## Proteins of the wild-type female mouse ascending aorta (rows 1–240 of 2887)

Ascending aorta, from the root to the arch, was dissected from wild-type female mice. These mice served as littermate controls in a study of mouse models of Marfan syndrome, a disorder caused by mutations in fibrillin-1. Fibrillin-1 builds the microfibrils of elastic tissue and regulates how much TGF-beta is available to signal. Whole tissue was homogenised in SDS and digested for isobaric-label proteomics.

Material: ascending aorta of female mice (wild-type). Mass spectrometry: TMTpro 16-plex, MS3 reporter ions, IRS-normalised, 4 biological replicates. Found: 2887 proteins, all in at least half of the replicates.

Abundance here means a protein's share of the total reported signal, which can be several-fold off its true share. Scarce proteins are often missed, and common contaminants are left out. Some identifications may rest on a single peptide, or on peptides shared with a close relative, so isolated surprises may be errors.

| Gene | Accession | Protein | Amount (ppm) |
| --- | --- | --- | --- |
| Myh11 | O08638 | Myosin-11 | 55000 |
| Col1a1 | P11087 | Collagen alpha-1(I) chain | 44000 |
| Col6a3 | E9PWQ3 | Collagen, type VI, alpha 3 | 33000 |
| Flna | Q8BTM8 | Filamin-A | 27000 |
| Vim | P20152 | Vimentin | 24000 |
| Col1a2 | Q01149 | Collagen alpha-2(I) chain | 21000 |
| Acta2 | P62737 | Actin, aortic smooth muscle | 17000 |
| H4c1 | P62806 | Histone H4 | 16000 |
| Tagln | P37804 | Transgelin | 15000 |
| H2bc26 | Q8CGP0 | Histone H2B type 3-B | 14000 |
| Vcl | Q64727 | Vinculin | 14000 |
| Col3a1 | P08121 | Collagen alpha-1(III) chain | 14000 |
| Hspg2 | Q05793 | Basement membrane-specific heparan sulfate proteoglycan core protein | 12000 |
| Fbn1 | Q61554 | Fibrillin-1 | 10000 |
| Postn | Q62009 | Periostin | 9800 |
| Lmna | P48678 | Prelamin-A/C | 9500 |
| Dcn | P28654 | Decorin | 8800 |
| Col6a1 | Q04857 | Collagen alpha-1(VI) chain | 8500 |
| Col6a2 | Q02788 | Collagen alpha-2(VI) chain | 8300 |
| Ahnak | E9Q616 | AHNAK nucleoprotein (desmoyokin) | 7900 |
| Tln1 | P26039 | Talin-1 | 7200 |
| Fbln5 | Q9WVH9 | Fibulin-5 | 7000 |
| Mfap4 | Q9D1H9 | Microfibril-associated glycoprotein 4 | 6800 |
| Actn1 | Q7TPR4 | Alpha-actinin-1 | 5900 |
| Prelp | Q9JK53 | Prolargin | 5500 |
| Bgn | P28653 | Biglycan | 5500 |
| Tpm2 | P58774 | Tropomyosin beta chain | 5400 |
| Dstn | Q9R0P5 | Destrin | 5100 |
| Fn1 | P11276 | Fibronectin | 5100 |
| Tagln2 | Q9WVA4 | Transgelin-2 | 5000 |
| Anxa6 | P14824 | Annexin A6 | 5000 |
| Ogn | Q62000 | Mimecan | 4900 |
| Mylk | Q6PDN3 | Myosin light chain kinase, smooth muscle | 4800 |
| Fga | E9PV24 | Fibrinogen alpha chain | 4800 |
| Actb | P60710 | Actin, cytoplasmic 1 | 4800 |
| Myh10 | Q61879 | Myosin-10 | 4600 |
| Atp5f1a | Q03265 | ATP synthase F(1) complex subunit alpha, mitochondrial | 4300 |
| Col18a1 | P39061 | Collagen alpha-1(XVIII) chain | 4100 |
| Cnn1 | Q08091 | Calponin-1 | 3500 |
| Aoc3 | O70423 | Amine oxidase [copper-containing] 3 | 3500 |
| Fgb | Q8K0E8 | Fibrinogen beta chain | 3400 |
| Tpm1 | P58771 | Tropomyosin alpha-1 chain | 3400 |
| Hspa8 | P63017 | Heat shock cognate 71 kDa protein | 3400 |
| Pfn1 | P62962 | Profilin-1 | 3300 |
| Anxa2 | P07356 | Annexin A2 | 3300 |
| Cltc | Q68FD5 | Clathrin heavy chain 1 | 3100 |
| Dync1h1 | Q9JHU4 | Cytoplasmic dynein 1 heavy chain 1 | 3100 |
| Ehd2 | Q8BH64 | EH domain-containing protein 2 | 3100 |
| Mfge8 | P21956 | Lactadherin | 2900 |
| Fmo2 | Q8K2I3 | Dimethylaniline monooxygenase [N-oxide-forming] 2 | 2900 |
| Dmd | P11531 | Dystrophin | 2900 |
| Cbr2 | P08074 | Carbonyl reductase [NADPH] 2 | 2900 |
| Tgm2 | P21981 | Protein-glutamine gamma-glutamyltransferase 2 | 2800 |
| Atp5f1b | P56480 | ATP synthase F(1) complex catalytic subunit beta, mitochondrial | 2800 |
| Lamb2 | Q61292 | Laminin subunit beta-2 | 2800 |
| Pgm5 | Q8BZF8 | Phosphoglucomutase-like protein 5 | 2800 |
| Lum | P51885 | Lumican | 2700 |
| Itgb1 | P09055 | Integrin beta-1 | 2700 |
| Cav1 | P49817 | Caveolin-1 | 2600 |
| Cavin1 | O54724 | Caveolae-associated protein 1 | 2600 |
| Myl6 | Q60605 | Myosin light polypeptide 6 | 2600 |
| Ppia | P17742 | Peptidyl-prolyl cis-trans isomerase A | 2500 |
| Myh9 | Q8VDD5 | Myosin-9 | 2500 |
| Eef1a1 | P10126 | Elongation factor 1-alpha 1 | 2500 |
| Cald1 | E9QA15 | Caldesmon 1 | 2500 |
| Ptgis | O35074 | Prostacyclin synthase | 2400 |
| Lgals1 | P16045 | Galectin-1 | 2400 |
| Hspa5 | P20029 | Endoplasmic reticulum chaperone BiP | 2400 |
| Msn | P26041 | Moesin | 2400 |
| Pkm | P52480 | Pyruvate kinase PKM | 2300 |
| Gapdh | P16858 | Glyceraldehyde-3-phosphate dehydrogenase | 2300 |
| Col8a1 | Q00780 | Collagen alpha-1(VIII) chain | 2300 |
| Lmod1 | Q8BVA4 | Leiomodin-1 | 2300 |
| Fhl1 | P97447 | Four and a half LIM domains protein 1 | 2300 |
| Itga8 | A2ARA8 | Integrin alpha-8 | 2200 |
| Myo1c | Q9WTI7 | Unconventional myosin-Ic | 2200 |
| Ilk | O55222 | Scaffold protein ILK | 2200 |
| Hadha | Q8BMS1 | Trifunctional enzyme subunit alpha, mitochondrial | 2100 |
| Flnc | Q8VHX6 | Filamin-C | 2100 |
| Aldh2 | P47738 | Aldehyde dehydrogenase, mitochondrial | 2100 |
| Col15a1 | O35206 | Collagen alpha-1(XV) chain | 2100 |
| Tns1 | E9Q0S6 | Tensin-1 | 2000 |
| Fermt2 | Q8CIB5 | Fermitin family homolog 2 | 2000 |
| Col4a2 | P08122 | Collagen alpha-2(IV) chain | 1900 |
| Slc25a4 | P48962 | ADP/ATP translocase 1 | 1900 |
| Pdia3 | P27773 | Protein disulfide-isomerase A3 | 1900 |
| Col6a6 | Q8C6K9 | Collagen alpha-6(VI) chain | 1800 |
| Fgg | Q8VCM7 | Fibrinogen gamma chain | 1800 |
| Hba | P01942 | Hemoglobin subunit alpha | 1800 |
| Cyb5r3 | Q9DCN2 | NADH-cytochrome b5 reductase 3 | 1800 |
| Loxl1 | P97873 | Lysyl oxidase homolog 1 | 1800 |
| Myof | Q69ZN7 | Myoferlin | 1800 |
| Smtn | Q921U8 | Smoothelin | 1700 |
| Tnxb | A0A5F8MPH8 | Tenascin XB | 1700 |
| Atp2a2 | O55143 | Sarcoplasmic/endoplasmic reticulum calcium ATPase 2 | 1700 |
| Eef2 | P58252 | Elongation factor 2 | 1700 |
| Lamc1 | P02468 | Laminin subunit gamma-1 | 1700 |
| Sptan1 | P16546 | Spectrin alpha chain, non-erythrocytic 1 | 1700 |
| Eno1 | P17182 | Alpha-enolase | 1700 |
| Myl9 | Q9CQ19 | Myosin regulatory light polypeptide 9 | 1700 |
| Serpinh1 | P19324 | Serpin H1 | 1700 |
| Plin4 | O88492 | Perilipin-4 | 1700 |
| Actn4 | P57780 | Alpha-actinin-4 | 1700 |
| P4hb | P09103 | Protein disulfide-isomerase | 1700 |
| Anxa5 | P48036 | Annexin A5 | 1600 |
| Slmap | Q3URD3 | Sarcolemmal membrane-associated protein | 1600 |
| Gsn | P13020 | Gelsolin | 1600 |
| Hspd1 | P63038 | 60 kDa heat shock protein, mitochondrial | 1600 |
| Plec | Q9QXS1 | Plectin | 1600 |
| Aco2 | Q99KI0 | Aconitate hydratase, mitochondrial | 1600 |
| Calr | P14211 | Calreticulin | 1600 |
| Fblim1 | Q71FD7 | Filamin-binding LIM protein 1 | 1500 |
| Aspn | Q99MQ4 | Asporin | 1500 |
| Oxct1 | Q9D0K2 | Succinyl-CoA:3-ketoacid coenzyme A transferase 1, mitochondrial | 1500 |
| Sptbn1 | Q62261 | Spectrin beta chain, non-erythrocytic 1 | 1500 |
| Utrn | E9Q6R7 | Utrophin | 1400 |
| Lrp1 | Q91ZX7 | Prolow-density lipoprotein receptor-related protein 1 | 1400 |
| Hsp90b1 | P08113 | Endoplasmin | 1400 |
| Mdh2 | P08249 | Malate dehydrogenase, mitochondrial | 1400 |
| Vcp | Q01853 | Transitional endoplasmic reticulum ATPase | 1400 |
| Prdx1 | P35700 | Peroxiredoxin-1 | 1400 |
| Ace | P09470 | Angiotensin-converting enzyme | 1400 |
| Lama5 | Q61001 | Laminin subunit alpha-5 | 1300 |
| Iqgap1 | Q9JKF1 | Ras GTPase-activating-like protein IQGAP1 | 1300 |
| Lrrc17 | Q9CXD9 | Leucine-rich repeat-containing protein 17 | 1300 |
| Lpp | Q8BFW7 | Lipoma-preferred partner homolog | 1300 |
| Esyt1 | Q3U7R1 | Extended synaptotagmin-1 | 1200 |
| Vdac1 | Q60932 | Non-selective voltage-gated ion channel VDAC1 | 1200 |
| H1-0 | P10922 | Histone H1.0 | 1200 |
| Hadhb | Q99JY0 | Trifunctional enzyme subunit beta, mitochondrial | 1200 |
| Col4a6 | B1AVK5 | Collagen, type IV, alpha 6 | 1200 |
| Col14a1 | Q80X19 | Collagen alpha-1(XIV) chain | 1200 |
| Tgfbi | P82198 | Transforming growth factor-beta-induced protein ig-h3 | 1200 |
| Ppib | P24369 | Peptidyl-prolyl cis-trans isomerase B | 1200 |
| Rsu1 | Q01730 | Ras suppressor protein 1 | 1200 |
| Ltbp4 | Q8K4G1 | Latent-transforming growth factor beta-binding protein 4 | 1200 |
| Atp5f1c | Q91VR2 | ATP synthase F(1) complex subunit gamma, mitochondrial | 1100 |
| Col5a2 | Q3U962 | Collagen alpha-2(V) chain | 1100 |
| Tkt | P40142 | Transketolase | 1100 |
| Hspa1b | P17879 | Heat shock 70 kDa protein 1B | 1100 |
| Pdlim7 | Q3TJD7 | PDZ and LIM domain protein 7 | 1100 |
| Arpc2 | Q9CVB6 | Actin-related protein 2/3 complex subunit 2 | 1100 |
| Lmnb1 | P14733 | Lamin-B1 | 1100 |
| Sod3 | O09164 | Extracellular superoxide dismutase [Cu-Zn] | 1100 |
| Zyx | Q62523 | Zyxin | 1100 |
| Csrp2 | P97314 | Cysteine and glycine-rich protein 2 | 1100 |
| Uqcrc2 | Q9DB77 | Cytochrome b-c1 complex subunit 2, mitochondrial | 1100 |
| Cap1 | P40124 | Adenylyl cyclase-associated protein 1 | 1100 |
| Ogdh | Q60597 | 2-oxoglutarate dehydrogenase complex component E1 | 1100 |
| Csrp1 | P97315 | Cysteine and glycine-rich protein 1 | 1100 |
| Hnrnpu | Q8VEK3 | Heterogeneous nuclear ribonucleoprotein U | 1100 |
| Wdr1 | O88342 | WD repeat-containing protein 1 | 1100 |
| Eln | P54320 | Elastin | 1100 |
| Glud1 | P26443 | Glutamate dehydrogenase 1, mitochondrial | 1100 |
| Npnt | Q91V88 | Nephronectin | 1000 |
| Vdac2 | Q60930 | Non-selective voltage-gated ion channel VDAC2 | 1000 |
| Idh2 | P54071 | Isocitrate dehydrogenase [NADP], mitochondrial | 1000 |
| Coro1c | Q9WUM4 | Coronin-1C | 1000 |
| Anxa1 | P10107 | Annexin A1 | 1000 |
| Slc25a3 | Q8VEM8 | Solute carrier family 25 member 3 | 1000 |
| Got2 | P05202 | Aspartate aminotransferase, mitochondrial | 1000 |
| Slc25a5 | P51881 | ADP/ATP translocase 2 | 1000 |
| Rpn1 | Q91YQ5 | Dolichyl-diphosphooligosaccharide--protein glycosyltransferase subunit 1 | 1000 |
| Lama4 | P97927 | Laminin subunit alpha-4 | 1000 |
| Ephx1 | Q9D379 | Epoxide hydrolase 1 | 1000 |
| Parva | Q9EPC1 | Alpha-parvin | 990 |
| Aldoa | P05064 | Fructose-bisphosphate aldolase A | 980 |
| Immt | Q8CAQ8 | MICOS complex subunit Mic60 | 980 |
| Atl3 | Q91YH5 | Atlastin-3 | 960 |
| Dpysl3 | Q62188 | Dihydropyrimidinase-related protein 3 | 960 |
| Cspg4 | Q8VHY0 | Chondroitin sulfate proteoglycan 4 | 960 |
| Cs | Q9CZU6 | Citrate synthase, mitochondrial | 950 |
| Hsp90ab1 | P11499 | Heat shock protein HSP 90-beta | 940 |
| Anxa11 | P97384 | Annexin A11 | 940 |
| Acat1 | Q8QZT1 | Acetyl-CoA acetyltransferase, mitochondrial | 940 |
| Rps3 | P62908 | Small ribosomal subunit protein uS3 | 920 |
| Itgav | P43406 | Integrin alpha-V | 920 |
| Sgcd | P82347 | Delta-sarcoglycan | 920 |
| Atp1a1 | Q8VDN2 | Sodium/potassium-transporting ATPase subunit alpha-1 | 880 |
| Ncl | P09405 | Nucleolin | 880 |
| Uqcrc1 | Q9CZ13 | Cytochrome b-c1 complex subunit 1, mitochondrial | 880 |
| Rps27a | P62983 | Ubiquitin-ribosomal protein eS31 fusion protein | 880 |
| Ywhaz | P63101 | 14-3-3 protein zeta/delta | 870 |
| Bcam | Q9R069 | Basal cell adhesion molecule | 870 |
| Pls3 | Q99K51 | Plastin-3 | 860 |
| Efemp1 | Q8BPB5 | EGF-containing fibulin-like extracellular matrix protein 1 | 860 |
| Pygb | Q8CI94 | Glycogen phosphorylase, brain form | 860 |
| Dpt | Q9QZZ6 | Dermatopontin | 850 |
| Ltbp1 | Q8CG19 | Latent-transforming growth factor beta-binding protein 1 | 850 |
| Rrbp1 | Q99PL5 | Ribosome-binding protein 1 | 840 |
| Ppp1r12a | Q9DBR7 | Protein phosphatase 1 regulatory subunit 12A | 830 |
| Hsp90aa1 | P07901 | Heat shock protein HSP 90-alpha | 810 |
| Des | P31001 | Desmin | 810 |
| Sorbs2 | Q3UTJ2 | Sorbin and SH3 domain-containing protein 2 | 800 |
| Acsl1 | P41216 | Long-chain-fatty-acid--CoA ligase 1 | 800 |
| Nme2 | Q01768 | Nucleoside diphosphate kinase B | 800 |
| Pdcd6ip | Q9WU78 | Programmed cell death 6-interacting protein | 790 |
| Rplp0 | P14869 | Large ribosomal subunit protein uL10 | 770 |
| Acadvl | P50544 | Very long-chain specific acyl-CoA dehydrogenase, mitochondrial | 770 |
| Synpo2 | Q91YE8 | Synaptopodin-2 | 750 |
| Hp1bp3 | Q3TEA8 | Heterochromatin protein 1-binding protein 3 | 750 |
| Cacna2d1 | O08532 | Voltage-dependent calcium channel subunit alpha-2/delta-1 | 740 |
| Sptb | P15508 | Spectrin beta chain, erythrocytic | 730 |
| Actr3 | Q99JY9 | Actin-related protein 3 | 720 |
| Mdh1 | P14152 | Malate dehydrogenase, cytoplasmic | 720 |
| Etfa | Q99LC5 | Electron transfer flavoprotein subunit alpha, mitochondrial | 720 |
| Sun2 | Q8BJS4 | SUN domain-containing protein 2 | 710 |
| Rpl7a | P12970 | Large ribosomal subunit protein eL8 | 710 |
| Hnrnpa2b1 | O88569 | Heterogeneous nuclear ribonucleoproteins A2/B1 | 700 |
| Lmcd1 | Q8VEE1 | LIM and cysteine-rich domains protein 1 | 700 |
| Pdlim1 | O70400 | PDZ and LIM domain protein 1 | 700 |
| Etfb | Q9DCW4 | Electron transfer flavoprotein subunit beta | 700 |
| Capn2 | O08529 | Calpain-2 catalytic subunit | 700 |
| Dld | O08749 | Dihydrolipoyl dehydrogenase, mitochondrial | 700 |
| Uba1 | Q02053 | Ubiquitin-like modifier-activating enzyme 1 | 690 |
| Hspa9 | P38647 | Stress-70 protein, mitochondrial | 680 |
| Map1b | P14873 | Microtubule-associated protein 1B | 680 |
| Sucla2 | Q9Z2I9 | Succinate--CoA ligase [ADP-forming] subunit beta, mitochondrial | 680 |
| Rras | P10833 | Ras-related protein R-Ras | 670 |
| Acaa2 | Q8BWT1 | 3-ketoacyl-CoA thiolase, mitochondrial | 670 |
| Dpysl2 | O08553 | Dihydropyrimidinase-related protein 2 | 670 |
| Gstm1 | P10649 | Glutathione S-transferase Mu 1 | 670 |
| Cfl1 | P18760 | Cofilin-1 | 670 |
| Aebp1 | Q640N1 | Adipocyte enhancer-binding protein 1 | 660 |
| Suclg1 | Q9WUM5 | Succinate--CoA ligase [ADP/GDP-forming] subunit alpha, mitochondrial | 660 |
| Slc4a1 | P04919 | Band 3 anion transport protein | 660 |
| Spta1 | P08032 | Spectrin alpha chain, erythrocytic 1 | 650 |
| Bcap31 | Q61335 | B-cell receptor-associated protein 31 | 650 |
| Ncam1 | P13595 | Neural cell adhesion molecule 1 | 650 |
| Cnn2 | Q08093 | Calponin-2 | 650 |
| Tuba4a | P68368 | Tubulin alpha-4A chain | 650 |
| Fh | P97807 | Fumarate hydratase, mitochondrial | 650 |
| Vcan | Q62059 | Versican core protein | 650 |
| Tgfb1i1 | Q62219 | Transforming growth factor beta-1-induced transcript 1 protein | 640 |
| Vdac3 | Q60931 | Non-selective voltage-gated ion channel VDAC3 | 630 |
| Sntb1 | Q99L88 | Beta-1-syntrophin | 630 |
| Cct8 | P42932 | T-complex protein 1 subunit theta | 630 |
| Mcam | Q8R2Y2 | Cell surface glycoprotein MUC18 | 630 |
| Hspa4 | Q61316 | Heat shock 70 kDa protein 4 | 620 |
| Acadl | P51174 | Long-chain specific acyl-CoA dehydrogenase, mitochondrial | 610 |

The top of the list is the two main building blocks of the aortic media: smooth-muscle contractile proteins (Myh11, Acta2, Tagln, Cnn1, Mylk) and extracellular matrix, including fibrillar collagens I and III, collagen VI, fibrillin-1, fibulin-5, MFAP4 and small leucine-rich proteoglycans. Fibrinogen also ranks fairly high, which reflects blood retained in the vessel and not synthesis by the wall.